# GP1BA Platelet glycoprotein Ib alpha chain, Homo sapiens

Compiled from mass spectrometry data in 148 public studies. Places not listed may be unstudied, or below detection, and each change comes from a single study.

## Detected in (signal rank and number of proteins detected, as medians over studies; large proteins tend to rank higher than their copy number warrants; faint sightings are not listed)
platelets  rank 48 of 3100 (7 studies, 44 to 57)
blood platelets  rank 54 of 2600 (4 studies, 28 to 230)
spleen  rank 110 of 3200 (1 study)
occipital artery  rank 320 of 4200 (1 study)
thrombus  rank 210 of 1800 (2 studies, 110 to 300)
white blood cells  rank 230 of 2100 (2 studies, 140 to 330)
IVF culture medium  rank 51 of 90 (1 study)
leukocytes  rank 200 of 880 (1 study)
peripheral blood mononuclear cells  rank 610 of 6100 (4 studies, 180 to 750)
blood  rank 370 of 2200 (2 studies, 190 to 550)
platelet-rich fibrin  rank 120 of 180 (1 study)
cerebral thrombus  rank 200 of 530 (1 study)
blood plasma  rank 220 of 440 (31 studies, middle half 200 to 260)
lymph node perfusate  rank 450 of 1500 (1 study)
blood serum  rank 230 of 400 (16 studies, middle half 190 to 280)
temporal artery  rank 820 of 4200 (1 study)
mural thrombus  rank 540 of 1700 (1 study)
urine  rank 870 of 2000 (5 studies, 460 to 1700)
CD34+ bone marrow cells  rank 1300 of 4100 (1 study)
vertebra bone marrow  rank 1500 of 5400 (1 study)
pelvis  rank 1600 of 5400 (1 study)
monocytes  rank 1300 of 3200 (2 studies, 540 to 2000)
vertebra  rank 1700 of 5700 (1 study)
CD4+CCR6+ T cells  rank 1700 of 5000 (1 study)
HEL cells  rank 1800 of 5500 (1 study)
skull  rank 1600 of 4200 (2 studies, 1100 to 2100)
surgical drain fluid  rank 1100 of 1700 (1 study)
bone marrow plasma cells  rank 1800 of 4400 (2 studies, 1500 to 2100)
pelvis bone marrow  rank 2100 of 5500 (1 study)
subcutaneous adipose tissue  rank 2100 of 4800 (2 studies, 2000 to 2300)
blood neutrophils  rank 1700 of 3000 (2 studies, 1400 to 2000)
medulloblastoma  rank 2800 of 8200 (1 study)
medulloblastoma tumor  rank 2900 of 8300 (1 study)
gingival crevicular fluid (Homo sapiens with microbial community)  rank 1700 of 2500 (1 study)
peripheral blood leukemia cells  rank 2600 of 5700 (2 studies, 1900 to 3400)
skull bone marrow  rank 2500 of 4300 (1 study)
peripheral blood leukocytes  rank 2600 of 4100 (1 study)
breast  rank 3700 of 7300 (1 study)
adrenal gland  rank 4100 of 6900 (2 studies, 4000 to 4200)
AML cells  rank 3900 of 6000 (1 study)
melanoma  rank 4700 of 7300 (1 study)
colorectal tumor  rank 6100 of 10000 (1 study)
ovarian tumor  rank 5900 of 8900 (1 study)

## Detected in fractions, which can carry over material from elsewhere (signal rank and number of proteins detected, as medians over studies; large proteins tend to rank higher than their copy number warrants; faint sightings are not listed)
platelets, secretome  rank 45 of 1900 (1 study)
platelets, extracellular vesicles  rank 38 of 570 (2 studies, 36 to 39)
blood plasma, perchloric acid-soluble fraction  rank 69 of 660 (1 study)
leukocyte- and platelet-rich fibrin, culture medium  rank 100 of 900 (1 study)
platelet releasate, secreted proteins  rank 48 of 170 (1 study)
blood serum, depleted of abundant proteins  rank 120 of 870 (5 studies, 100 to 280)
blood plasma, extracellular vesicles  rank 130 of 930 (9 studies, middle half 110 to 170)
blood plasma, depleted of abundant proteins  rank 150 of 860 (19 studies, middle half 130 to 190)
blood, depleted of abundant proteins  rank 190 of 710 (1 study)
bone marrow, extracellular vesicles  rank 260 of 950 (1 study)
hemodialysis filter membrane eluate, eluate  rank 310 of 1000 (1 study)
plasma cells, cell surface  rank 690 of 3500 (1 study)

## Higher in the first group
blood plasma fractions of elderly patients after depletion of abundant proteins | activated platelet-rich plasma vs platelet-poor plasma | 3.9× (n=32)
blood serum from human donors vs blood plasma from human donors | serum vs plasma | 1.8× (n=72)
cerebrospinal fluid from human patients | subarachnoid hemorrhage vs control | 2.8× (n=4)
full-thickness skin biopsies from leg wounds of healthy older adults | 2 days after wounding vs 1 day after wounding | 2× (n=14)
urine of adult people | CKD stage 3 vs healthy controls | 5.4× (n=6)
urine of people in living kidney transplantation | recipients 4 weeks after transplantation vs donors before transplantation | 2.6× (n=23)
urine of people in living kidney transplantation | recipients 1 year after transplantation vs donors before transplantation | 7.4× (n=4)
tissue-engineered human veins | reconditioning with whole blood vs decellularized | 5.4× (n=15)

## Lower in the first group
adrenal gland tissue from children | adrenocortical tumour vs normal adrenal tissue | 2.8× (n=32)
large extracellular vesicles isolated from blood plasma of healthy adults | 7 days storage vs immediate processing, citrate tube | 7.2× (n=3)
serum extracellular vesicles from healthy adult volunteers in a TB risk study | prevalent TB vs controls | 1.8× (n=16)
surgically resected breast tissue from patients with triple-negative breast cancer | triple-negative breast tumor vs matched adjacent non-tumor tissue | 8.3× (n=9)
urine of adult people | CKD stage 5 vs CKD stage 1 | 2.8× (n=9)

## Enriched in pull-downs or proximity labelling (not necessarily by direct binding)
StcE E447D mucin pull-downs from human K562 leukemia cell lysate vs human K562 leukemia cell lysate | StcE E447D pull-down vs unenriched lysate | 220× (n=3)
StcE E447D mucin pull-downs from human OVCAR-3 ovarian cancer cell lysate vs human OVCAR-3 ovarian cancer cell lysate | StcE E447D pull-down vs unenriched lysate | 49× (n=3)

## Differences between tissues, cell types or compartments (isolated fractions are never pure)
Homo sapiens blood serum | polymeric IgA1 fraction vs monomeric IgA1 fraction | 15× higher (n=9)

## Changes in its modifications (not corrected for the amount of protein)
S629 phosphorylation (P07359): washed blood platelets from healthy adult volunteers | CRP-XL (10 µg/ml, 5 min) vs resting | 1.4× lower (n=5)
S651 phosphorylation (P07359): washed blood platelets from healthy adult volunteers | CRP-XL (10 µg/ml, 5 min) vs resting | 1.4× lower (n=5)
T454 and/or T455 and/or T456 phosphorylation (A0A0C4DGZ8): human RPE-1 retinal pigment epithelial cells | kinase-dead DYRK1A(K188R)-SFB vs wild-type DYRK1A-SFB overexpression | 1.6× higher (n=4)